TMEM214 (Transmembrane protein 214) in Chlorocebus sabaeus

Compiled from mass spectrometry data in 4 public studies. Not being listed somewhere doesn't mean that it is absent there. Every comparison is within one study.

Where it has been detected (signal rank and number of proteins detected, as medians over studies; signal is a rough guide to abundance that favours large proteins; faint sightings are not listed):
• COS-7 cells  #1700 of 7900 (1 study)
• Vero E6 cells  #1600 of 5100 (2 studies, 950 to 2200)
• Vero E6 cells (Chlorocebus sabaeus with Severe acute respiratory syndrome coronavirus 2)  #2100 of 4400 (3 studies, 660 to 2600)